## Protein abundance in whole-body extracts of wild-type Drosophila melanogaster (1 to 446 of 3127)

Whole wild-type fruit flies were homogenised and their proteins analysed by label-free mass spectrometry. They served as controls for flies lacking DJ-1beta, the fly counterpart of the human Parkinson's disease gene PARK7.

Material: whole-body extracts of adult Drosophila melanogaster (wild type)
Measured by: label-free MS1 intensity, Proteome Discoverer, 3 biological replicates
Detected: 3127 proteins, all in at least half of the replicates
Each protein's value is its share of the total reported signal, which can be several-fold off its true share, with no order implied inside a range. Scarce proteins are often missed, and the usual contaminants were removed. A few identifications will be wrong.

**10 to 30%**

| gene | accession | name |
| --- | --- | --- |
| Mhc | P05661 | Myosin heavy chain, muscle |

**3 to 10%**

| gene | protein id | description |
| --- | --- | --- |
| Act87E | P10981 | Actin-87E |

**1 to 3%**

| gene name | accession | name |
| --- | --- | --- |
| Ald1 | P07764 | Fructose-bisphosphate aldolase |
| ATPsyn-beta | FBpp0305828 |  |
| blw | P35381 | ATP synthase subunit alpha, mitochondrial |
| Fbp1 | Q04691 | Fat-body protein 1 |
| Mlc2 | P18432 | Myosin regulatory light chain 2 |
| Prm | P35415 | Paramyosin, long form |
| SERCA | P22700 | Calcium-transporting ATPase sarcoplasmic/endoplasmic reticulum type |
| Tm1 | P49455 | Tropomyosin-1, isoforms 33/34 |
| Yp2 | P02844 | Vitellogenin-2 |

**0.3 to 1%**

| gene | protein id | protein name |
| --- | --- | --- |
| Acon | FBpp0310408 |  |
| Act88F | P83967 | Actin, indirect flight muscle |
| Actn | P18091 | Alpha-actinin, sarcomeric |
| Adh | P00334 | Alcohol dehydrogenase |
| alphaTub84D | P06605 | Tubulin alpha-3 chain |
| apolpp | Q9V496 | Apolipophorins |
| Argk1 | P48610 | Arginine kinase 1 |
| Atpalpha | P13607 | Sodium/potassium-transporting ATPase subunit alpha |
| betaTub56D | Q24560 | Tubulin beta-1 chain |
| bt | FBpp0290554 |  |
| Cs1 | Q9W401 | Probable citrate synthase, mitochondrial |
| eEF1alpha1 | P08736 | Elongation factor 1-alpha 1 |
| eEF2 | P13060 | Eukaryotic translation elongation factor 2 |
| Eno | P15007 | Enolase |
| Gapdh2 | P07487 | Glyceraldehyde-3-phosphate dehydrogenase 2 |
| Glyp | Q9XTL9 | Glycogen phosphorylase |
| Gnpda | Q9VMP9 | Glucosamine-6-phosphate deaminase |
| Gpdh1 | P13706 | Glycerol-3-phosphate dehydrogenase [NAD(+)], cytoplasmic |
| GstS1 | P41043 | Glutathione S-transferase S1 |
| Hsc70-4 | P11147 | Heat shock 70 kDa protein cognate 4 |
| Hsp60A | O02649 | Heat shock protein 60A |
| Hsp83 | P02828 | Heat shock protein 83 |
| Idh3a | Q9VWH4 | Probable isocitrate dehydrogenase [NAD] subunit alpha, mitochondrial |
| Mdh2 | FBpp0082985 |  |
| Mlc1 | P06742 | Myosin light chain alkali |
| Nplp2 | Q9VU58 | Neuropeptide-like 2 |
| porin | Q94920 | Voltage-dependent anion-selective channel |
| Pyk | O62619 | Pyruvate kinase |
| RpS6 | P29327 | Small ribosomal subunit protein eS6 |
| Scp1 | FBpp0306952 |  |
| sesB | Q26365 | ADP,ATP carrier protein |
| sls | FBpp0304920 |  |
| Strn-Mlck | FBpp0307632 |  |
| Tm2 | P09491 | Tropomyosin-2 |
| up | P19351 | Troponin T, skeletal muscle |
| Vha68-2 | Q27331 | V-type proton ATPase catalytic subunit A isoform 2 |
| Yp1 | P02843 | Vitellogenin-1 |
| Yp3 | P06607 | Vitellogenin-3 |

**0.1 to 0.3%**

| gene name | accession | protein name |
| --- | --- | --- |
| 14-3-3epsilon | P92177 | 14-3-3 protein epsilon |
| 14-3-3zeta | P29310 | 14-3-3 protein zeta |
| Acp65Aa | FBpp0076729 |  |
| Act57B | P53501 | Actin-57B |
| Act5C | P10987 | Actin-5C |
| Act79B | P02574 | Actin, larval muscle |
| Aldh | FBpp0079406 |  |
| alpha-Spec | FBpp0305101 |  |
| Ar1 | M9PF61 | Aldo-keto reductase 1B |
| ATPsynB | Q94516 | ATP synthase subunit b, mitochondrial |
| ATPsynCF6 | Q24407 | ATP synthase-coupling factor 6, mitochondrial |
| ATPsynD | Q24251 | ATP synthase subunit d, mitochondrial |
| ATPsyngamma | O01666 | ATP synthase subunit gamma, mitochondrial |
| ATPsynO | Q24439 | ATP synthase subunit O, mitochondrial |
| awd | FBpp0308291 |  |
| beta-Spec | FBpp0306507 |  |
| bsf | FBpp0080637 |  |
| Cam | P62152 | Calmodulin |
| Cat | P17336 | Catalase |
| Cct5 | FBpp0087095 |  |
| CG10664 | FBpp0304537 |  |
| CG11015 | FBpp0309852 |  |
| CG1516 | FBpp0290074 |  |
| CG2246 | FBpp0085035 |  |
| CG2918 | FBpp0290016 |  |
| CG3523 | FBpp0307371 |  |
| CG3731 | FBpp0082460 |  |
| CG4169 | FBpp0075069 |  |
| CG4882 | FBpp0309955 |  |
| CG5028 | FBpp0084275 |  |
| CG5261 | FBpp0304797 |  |
| CG6439 | FBpp0083588 |  |
| CG7430 | FBpp0304195 |  |
| CG7920 | FBpp0306760 |  |
| CG8036 | FBpp0081371 |  |
| CG9090 | FBpp0085615 |  |
| CG9914 | FBpp0074019 |  |
| COX5A | Q94514 | Cytochrome c oxidase subunit 5A, mitochondrial |
| Cpr49Ae | FBpp0087031 |  |
| Cyp1 | P25007 | Peptidyl-prolyl cis-trans isomerase |
| Cyp4g1 | Q9V3S0 | Cytochrome P450 4g1 |
| eEF1beta | O96827 | Probable elongation factor 1-beta |
| eEF1gamma | Q9NJH0 | Elongation factor 1-gamma |
| eEF5 | Q9GU68 | Eukaryotic translation initiation factor 5A |
| eIF4A | Q02748 | Eukaryotic initiation factor 4A |
| ens | FBpp0302757 |  |
| fabp | FBpp0099726 |  |
| Fer2LCH | FBpp0304478 |  |
| fln | P35554 | Flightin |
| Gapdh1 | P07486 | Glyceraldehyde-3-phosphate dehydrogenase 1 |
| Gdh | P54385 | Glutamate dehydrogenase, mitochondrial |
| Ge-1 | Q9VKK1 | Enhancer of mRNA-decapping protein 4 homolog |
| Got2 | FBpp0077536 |  |
| Gpo-1 | FBpp0086444 |  |
| Hsc70-3 | P29844 | Endoplasmic reticulum chaperone BiP |
| Hsc70-5 | P29845 | Heat shock 70 kDa protein cognate 5 |
| Idh | FBpp0305272 |  |
| Khc | P17210 | Kinesin heavy chain |
| l(1)G0334 | FBpp0070679 |  |
| l(2)01289 | FBpp0290637 |  |
| Lsp1alpha | P11995 | Larval serum protein 1 alpha chain |
| Lsp1beta | P11996 | Larval serum protein 1 beta chain |
| Lsp1gamma | P11997 | Larval serum protein 1 gamma chain |
| Lsp2 | Q24388 | Larval serum protein 2 |
| Mf | FBpp0082490 |  |
| Nc73EF | FBpp0111773 |  |
| ND-75 | Q94511 | NADH-ubiquinone oxidoreductase 75 kDa subunit, mitochondrial |
| Obp99c | FBpp0084829 |  |
| Obsc | A8DYP0 | Protein Obscurin |
| Pdhb | Q7K5K3 | Pyruvate dehydrogenase E1 component subunit beta, mitochondrial |
| Pdi | P54399 | Protein disulfide-isomerase |
| Pgi | P52029 | Glucose-6-phosphate isomerase |
| Pgk | Q01604 | Phosphoglycerate kinase |
| Pglym78 | FBpp0099920 |  |
| Rack1 | O18640 | Small ribosomal subunit protein RACK1 |
| RpL12 | FBpp0072083 |  |
| RpL4 | P09180 | Large ribosomal subunit protein uL4 |
| RpLP1 | P08570 | Large ribosomal subunit protein P1 |
| RpLP2 | P05389 | Large ribosomal subunit protein P2 |
| RpS12 | P80455 | Small ribosomal subunit protein eS12 |
| RpS27A | P15357 | Ubiquitin-ribosomal protein eS31 fusion protein |
| RpS3 | Q06559 | Small ribosomal subunit protein uS3 |
| RpS3A | P55830 | Small ribosomal subunit protein eS1 |
| RpS4 | P41042 | Small ribosomal subunit protein eS4 |
| sar1 | FBpp0089284 |  |
| SdhA | Q94523 | Succinate dehydrogenase [ubiquinone] flavoprotein subunit, mitochondrial |
| skap | FBpp0081437 |  |
| Sod1 | P61851 | Superoxide dismutase [Cu-Zn] |
| sta | P38979 | Small ribosomal subunit protein uS2 |
| TER94 | Q7KN62 | Transitional endoplasmic reticulum ATPase TER94 |
| Tm1 | FBpp0306046 |  |
| Tpi | P29613 | Triosephosphate isomerase |
| TpnC4 | FBpp0085411 |  |
| TppII | Q9V6K1 | Tripeptidyl-peptidase 2 |
| Tudor-SN | Q9W0S7 | Staphylococcal nuclease domain-containing protein 1 |
| UGP | FBpp0099885 |  |
| Vha26 | P54611 | V-type proton ATPase subunit E |
| Vha55 | P31409 | V-type proton ATPase subunit B |
| wupA | P36188 | Troponin I |
| Zasp52 | FBpp0352243 |  |

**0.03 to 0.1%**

| gene | accession | protein |
| --- | --- | --- |
| Aats-thr | FBpp0079914 |  |
| Acbp2 | P42281 | Acyl-CoA-binding protein homolog |
| ACC | FBpp0087947 |  |
| Acsl | FBpp0305216 |  |
| ade3 | FBpp0079059 |  |
| Ahcy | Q27580 | Adenosylhomocysteinase |
| Ak2 | Q9U915 | Adenylate kinase 2 |
| AlaRS | Q9VLM8 | Alanine--tRNA ligase, cytoplasmic |
| alt | FBpp0088433 |  |
| AnxB9 | P22464 | Annexin B9 |
| Arf1 | P61209 | ADP-ribosylation factor 1 |
| ArgRS | Q9VXN4 | Probable arginine--tRNA ligase, cytoplasmic |
| ATPCL | FBpp0289824 |  |
| ATPsynF | Q9W141 | Putative ATP synthase subunit f, mitochondrial |
| bel | FBpp0306433 |  |
| bic | FBpp0086895 |  |
| Calr | P29413 | Calreticulin |
| cathD | FBpp0087972 |  |
| CCT3 | P48605 | T-complex protein 1 subunit gamma |
| CG10527 | FBpp0071470 |  |
| CG11089 | FBpp0292528 |  |
| CG11267 | FBpp0075609 |  |
| CG14207 | FBpp0074503 |  |
| CG14235 | FBpp0074584 |  |
| CG15220 | FBpp0073380 |  |
| CG1640 | FBpp0073600 |  |
| CG1674 | FBpp0300430 |  |
| CG17337 | FBpp0085374 |  |
| CG17374 | FBpp0297101 |  |
| CG17896 | Q7KW39 | Probable methylmalonate-semialdehyde/malonate-semialdehyde dehydrogenase [acylating], mitochondrial |
| CG1970 | FBpp0088174 |  |
| CG2852 | FBpp0071844 |  |
| CG2970 | FBpp0072054 |  |
| CG3011 | FBpp0070792 |  |
| CG31075 | FBpp0084452 |  |
| CG31198 | FBpp0083526 |  |
| CG32230 | FBpp0303825 |  |
| CG33138 | FBpp0086845 |  |
| CG3321 | FBpp0082391 |  |
| CG3560 | FBpp0073995 |  |
| CG3609 | FBpp0303858 |  |
| CG3683 | FBpp0290258 |  |
| CG3902 | FBpp0074843 |  |
| CG4389 | FBpp0079454 |  |
| CG4769 | FBpp0076848 |  |
| CG5023 | FBpp0083275 |  |
| CG5177 | FBpp0304792 |  |
| CG5214 | FBpp0081834 |  |
| CG5355 | FBpp0079637 |  |
| CG5525 | FBpp0079992 |  |
| CG5703 | FBpp0074226 |  |
| CG6020 | FBpp0077859 |  |
| CG6287 | FBpp0079809 |  |
| CG6455 | FBpp0307187 |  |
| CG6459 | FBpp0086051 |  |
| CG6543 | FBpp0086769 |  |
| CG7033 | FBpp0071226 |  |
| CG7181 | FBpp0078037 |  |
| CG7433 | FBpp0310512 |  |
| CG7461 | FBpp0289511 |  |
| CG7470 | FBpp0078130 |  |
| CG7834 | FBpp0084902 |  |
| CG8258 | FBpp0087764 |  |
| CG8677 | FBpp0304067 |  |
| CG9140 | FBpp0078847 |  |
| CG9297 | FBpp0082295 |  |
| CG9331 | FBpp0080947 |  |
| CG9466 | FBpp0079344 |  |
| CG9468 | FBpp0079343 |  |
| CG9485 | FBpp0071526 |  |
| CG9509 | FBpp0310035 |  |
| CG9629 | FBpp0074784 |  |
| CG9674 | FBpp0075103 |  |
| Chc | P29742 | Clathrin heavy chain |
| cher | FBpp0292427 |  |
| cib | FBpp0070607 |  |
| Cisd | Q9VAM6 | CDGSH iron-sulfur domain protein |
| cora | Q9V8R9 | Protein 4.1 homolog |
| Cp19 | P07186 | Chorion protein S19 |
| Cp36 | P07182 | Chorion protein S36 |
| Cp38 | P07183 | Chorion protein S38 |
| Cpr | Q27597 | NADPH--cytochrome P450 reductase |
| Cpr47Ea | FBpp0087286 |  |
| Cpr49Aa | FBpp0112271 |  |
| Cpr49Ab | FBpp0087025 |  |
| Cry | FBpp0079865 |  |
| CtsL1 | Q95029 | Cathepsin L1 |
| Cys | P23779 | Cystatin-like protein |
| Cyt-b5 | Q9V4N3 | Cytochrome b5 |
| Cyt-c-p | P84029 | Cytochrome c-2 |
| dec | P18171 | Defective chorion protein, FC177 isoform |
| Df31 | FBpp0085273 |  |
| Dhc64C | FBpp0304990 |  |
| Dp1 | FBpp0089202 |  |
| DppIII | Q9VHR8 | Dipeptidyl peptidase 3 |
| Droj2 | FBpp0082219 |  |
| eEF1delta | Q9VL18 | Probable elongation factor 1-delta |
| EfTuM | FBpp0290603 |  |
| eIF2alpha | P41374 | Eukaryotic translation initiation factor 2 subunit 1 |
| eIF2gamma | Q24208 | Eukaryotic translation initiation factor 2 subunit 3 |
| eIF3c | A1ZAX1 | Eukaryotic translation initiation factor 3 subunit C |
| eIF4G | FBpp0111817 |  |
| ergic53 | FBpp0076352 |  |
| ERp60 | FBpp0087164 |  |
| Fbp2 | FBpp0079408 |  |
| Fer1HCH | Q7KRU8 | Ferritin heavy chain |
| Fim | FBpp0074217 |  |
| Fkbp12 | P48375 | Peptidyl-prolyl cis-trans isomerase Fkbp12 |
| Fkbp59 | Q9VL78 | FK506-binding protein 59 |
| Gasp | FBpp0078268 |  |
| Gdi | FBpp0297299 |  |
| Glt | P33438 | Glutactin |
| GluProRS | P28668 | Bifunctional glutamate/proline--tRNA ligase |
| Glycogenin | FBpp0308239 |  |
| Gp93 | FBpp0084623 |  |
| Gs2 | FBpp0310162 |  |
| GstD1 | P20432 | Glutathione S-transferase D1 |
| HIP-R | FBpp0070573 |  |
| His2B | P02283 | Histone H2B |
| His3 | P02299 | Histone H3 |
| His4 | P84040 | Histone H4 |
| Hop | FBpp0077790 |  |
| Hsc70Cb | FBpp0292999 |  |
| Idgf4 | Q9W303 | Chitinase-like protein Idgf4 |
| Irp-1B | FBpp0081736 |  |
| Karybeta3 | FBpp0307568 |  |
| Klc | P46824 | Kinesin light chain |
| l(1)G0230 | FBpp0305117 |  |
| l(1)G0255 | FBpp0070914 |  |
| l(2)03709 | FBpp0111775 |  |
| l(2)06225 | FBpp0297136 |  |
| Lam | P08928 | Lamin Dm0 |
| LamC | Q03427 | Lamin-C |
| LanA | Q00174 | Laminin subunit alpha |
| LanB2 | P15215 | Laminin subunit gamma-1 |
| levy | FBpp0309930 |  |
| lost | FBpp0078561 |  |
| Mcad | Q9VSA3 | Medium-chain specific acyl-CoA dehydrogenase, mitochondrial |
| Mdh1 | FBpp0079640 |  |
| me31B | P23128 | ATP-dependent RNA helicase me31b |
| Men | FBpp0082129 |  |
| Men-b | FBpp0084480 |  |
| mod | P13469 | DNA-binding protein modulo |
| Moe | FBpp0300513 |  |
| Mp20 | FBpp0311634 |  |
| Mpcp | FBpp0300819 |  |
| Msp-300 | FBpp0304677 |  |
| mt:CoII | P00408 | Cytochrome c oxidase subunit 2 |
| mys | P11584 | Integrin beta-PS |
| Nacalpha | Q94518 | Nascent polypeptide-associated complex subunit alpha |
| Nap1 | FBpp0297132 |  |
| ND-18 | Q9VWI0 | NADH dehydrogenase [ubiquinone] iron-sulfur protein 4, mitochondrial |
| ND-23 | Q9VF27 | NADH dehydrogenase (ubiquinone) 23 kDa subunit |
| ND-30 | Q9VZU4 | NADH dehydrogenase [ubiquinone] iron-sulfur protein 3, mitochondrial |
| ND-42 | P91929 | NADH dehydrogenase [ubiquinone] 1 alpha subcomplex subunit 10, mitochondrial |
| ninaC | P10676 | Neither inactivation nor afterpotential protein C |
| Nlp | Q27415 | Nucleoplasmin-like protein |
| Nurf-38 | O77460 | Inorganic pyrophosphatase |
| Obp99b | Q9VAI6 | General odorant-binding protein 99b |
| P5CDh1 | FBpp0305036 |  |
| pAbp | P21187 | Polyadenylate-binding protein |
| Paics | Q9I7S8 | Bifunctional phosphoribosylaminoimidazole carboxylase/phosphoribosylaminoimidazole succinocarboxamide synthetase |
| Past1 | FBpp0082123 |  |
| Pdsw | FBpp0077210 |  |
| Pebp1 | FBpp0083648 |  |
| Pfk | P52034 | ATP-dependent 6-phosphofructokinase |
| Pgd | FBpp0070368 |  |
| Pgm1 | Q9VUY9 | Phosphoglucomutase 1 |
| Phb1 | P24156 | Prohibitin 1 |
| PMCA | FBpp0293009 |  |
| Pp2A-29B | FBpp0297239 |  |
| Ppn | Q868Z9 | Papilin |
| PPO2 | Q9V521 | Phenoloxidase 2 |
| proPO-A1 | FBpp0291497 |  |
| Prosalpha6 | P12881 | Proteasome subunit alpha type-1 |
| Prosalpha7 | Q9V5C6 | Proteasome subunit alpha type-3 |
| Prx2 | Q9V3P0 | Peroxiredoxin 2 |
| Prx2540-2 | FBpp0087354 |  |
| Prx3 | Q9VEJ0 | Thioredoxin-dependent peroxide reductase, mitochondrial |
| Prx5 | FBpp0100080 |  |
| pug | O96553 | C-1-tetrahydrofolate synthase, cytoplasmic |
| regucalcin | FBpp0073422 |  |
| RFeSP | Q9VQ29 | Cytochrome b-c1 complex subunit Rieske, mitochondrial |
| rhea | FBpp0305317 |  |
| Roe1 | P48604 | GrpE protein homolog, mitochondrial |
| RpL10 | O61231 | Large ribosomal subunit protein uL16 |
| RpL10Ab | Q9VTP4 | Large ribosomal subunit protein uL1 |
| RpL11 | P46222 | Large ribosomal subunit protein uL5 |
| RpL13 | P41126 | Large ribosomal subunit protein eL13 |
| RpL14 | P55841 | Large ribosomal subunit protein eL14 |
| RpL18 | Q9VS34 | Large ribosomal subunit protein eL18 |
| RpL18A | P41093 | Large ribosomal subunit protein eL20 |
| RpL21 | FBpp0303728 |  |
| RpL23 | P48159 | Large ribosomal subunit protein uL14 |
| RpL23A | FBpp0072687 |  |
| RpL26 | FBpp0305858 |  |
| RpL28 | Q9VZS5 | Large ribosomal subunit protein eL28 |
| RpL3 | O16797 | Large ribosomal subunit protein uL3 |
| RpL30 | FBpp0309280 |  |
| RpL31 | Q9V597 | Large ribosomal subunit protein eL31 |
| RpL36 | P49630 | Large ribosomal subunit protein eL36 |
| RpL5 | Q9W5R8 | Large ribosomal subunit protein uL18 |
| RpL6 | FBpp0085166 |  |
| RpL7 | P32100 | Large ribosomal subunit protein uL30 |
| RpL7A | P46223 | Large ribosomal subunit protein eL8 |
| RpL8 | Q9V3G1 | Large ribosomal subunit protein uL2 |
| RpL9 | P50882 | Large ribosomal subunit protein uL6 |
| RpLP0 | P19889 | Large ribosomal subunit protein uL10 |
| Rpn2 | Q9V3P6 | 26S proteasome non-ATPase regulatory subunit 1 |
| Rpn3 | P25161 | Probable 26S proteasome non-ATPase regulatory subunit 3 |
| Rpn9 | FBpp0083860 |  |
| RpS10b | Q9VWG3 | Small ribosomal subunit protein eS10B |
| RpS14a | FBpp0071052 |  |
| RpS15 | FBpp0086269 |  |
| RpS15Aa | P48149 | Small ribosomal subunit protein uS8A |
| RpS16 | Q9W237 | Small ribosomal subunit protein uS9 |
| RpS17 | P17704 | Small ribosomal subunit protein eS17 |
| RpS18 | P41094 | Small ribosomal subunit protein uS13 |
| RpS19a | P39018 | Small ribosomal subunit protein eS19A |
| RpS2 | P31009 | Small ribosomal subunit protein uS5 |
| RpS20 | P55828 | Small ribosomal subunit protein uS10 |
| RpS21 | O76927 | Small ribosomal subunit protein eS21 |
| RpS27 | FBpp0293236 |  |
| RpS28b | Q9W334 | Small ribosomal subunit protein eS28 |
| RpS5b | Q9VFE4 | Small ribosomal subunit protein uS7B |
| RpS7 | Q9VA91 | Small ribosomal subunit protein eS7 |
| RpS8 | Q8MLY8 | Small ribosomal subunit protein eS8 |
| RpS9 | P55935 | Small ribosomal subunit protein uS4 |
| Rpt1 | FBpp0088021 |  |
| Rpt2 | P48601 | 26S proteasome regulatory subunit 4 |
| Rpt3 | FBpp0073292 |  |
| Rtnl1 | FBpp0290753 |  |
| Rya-r44F | FBpp0300426 |  |
| Scsalpha1 | Q94522 | Succinate--CoA ligase [ADP/GDP-forming] subunit alpha, mitochondrial |
| scu | O18404 | 3-hydroxyacyl-CoA dehydrogenase type-2 |
| SdhB | P21914 | Succinate dehydrogenase [ubiquinone] iron-sulfur subunit, mitochondrial |
| shot | FBpp0086747 |  |
| slgA | Q04499 | Proline dehydrogenase 1, mitochondrial |
| smt3 | FBpp0078984 |  |
| Sod2 | FBpp0086226 |  |
| Spase25 | Q9VYY2 | Signal peptidase complex subunit 2 |
| sqd | Q08473 | RNA-binding protein squid |
| Tbp-1 | FBpp0083843 |  |
| Tcp-1eta | FBpp0081401 |  |
| Tcp-1zeta | FBpp0073902 |  |
| Tctp | Q9VGS2 | Translationally-controlled tumor protein homolog |
| Thiolase | FBpp0072135 |  |
| TpnC25D | FBpp0078699 |  |
| TpnC41C | P47947 | Troponin C, isoform 1 |
| TpnC73F | P47949 | Troponin C, isoform 3 |
| Tps1 | FBpp0077121 |  |
| tral | FBpp0304887 |  |
| Trap1 | FBpp0307647 |  |
| trol | FBpp0309642 |  |
| Trxr1 | P91938 | Thioredoxin reductase 1, mitochondrial |
| Tsf1 | FBpp0074331 |  |
| tsr | P45594 | Cofilin/actin-depolymerizing factor homolog |
| Uba1 | FBpp0087583 |  |
| Vap-33-1 | FBpp0089170 |  |
| Vha44 | Q9V7N5 | V-type proton ATPase subunit C |
| VhaSFD | Q9V3J1 | V-type proton ATPase subunit H |
| Vinc | O46037 | Vinculin |
| wal | FBpp0087186 |  |
| yip2 | FBpp0079472 |  |
| Zasp66 | FBpp0088531 |  |
| zip | FBpp0099896 |  |
| zormin | FBpp0304429 |  |

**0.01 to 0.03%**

| gene | accession | protein name |
| --- | --- | --- |
| CCT1 | P12613 | T-complex protein 1 subunit alpha |
| CG17259 | FBpp0307454 |  |
| CG2233 | FBpp0071075 |  |
| CG3621 | FBpp0070370 |  |
| CG3699 | FBpp0070179 |  |
| CG3835 | FBpp0070367 |  |
| CG5641 | Q9VG73 | Interleukin enhancer-binding factor 2 homolog |
| Chd64 | FBpp0073126 |  |
| Cp16 | P22977 | Chorion protein S16 |
| Cpr100A | FBpp0085072 |  |
| cype | FBpp0078707 |  |
| Hibadh | Q9V8M5 | 3-hydroxyisobutyrate dehydrogenase, mitochondrial |
| His2Av | P08985 | Histone H2A.v |
| Hsp23 | P02516 | Heat shock protein 23 |
| hts | FBpp0301122 |  |
| kst | FBpp0289294 |  |
| LanB1 | P11046 | Laminin subunit beta-1 |
| Mlp84B | Q24400 | Muscle LIM protein Mlp84B |
| Obp44a | FBpp0308406 |  |
| Pfas | P35421 | Phosphoribosylformylglycinamidine synthase |
| RpL22 | P50887 | Large ribosomal subunit protein eL22 |
| RpL27A | P41092 | Large ribosomal subunit protein uL15 |
| Rpn1 | FBpp0074662 |  |
| Rpn6 | Q7KLV9 | 26S proteasome non-ATPase regulatory subunit 11 |
| RpS11 | FBpp0087114 |  |
| RpS13 | Q03334 | Small ribosomal subunit protein uS15 |
| RpS23 | Q8T3U2 | Small ribosomal subunit protein uS12 |
| Rpt4 | FBpp0293948 |  |
| Sap-r | FBpp0085075 |  |
| Vha100-2 | FBpp0083071 |  |

Muscle proteins such as myosin heavy chain, actin-87E, tropomyosins and paramyosin dominate, reflecting the large share of thoracic muscle in an adult fly. Vitellogenins (yolk proteins) point to females in the samples, and fat-body and haemolymph proteins such as Fbp1 and apolipophorins are also prominent.